Zea mays LOC103635498, Elongation factor 1-alpha

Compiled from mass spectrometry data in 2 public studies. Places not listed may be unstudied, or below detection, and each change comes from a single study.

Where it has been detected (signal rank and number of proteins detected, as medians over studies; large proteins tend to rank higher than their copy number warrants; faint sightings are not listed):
embryo | rank 24 of 1700 (1 study)
callus | rank 57 of 1400 (1 study)
leaf | rank 120 of 1200 (1 study)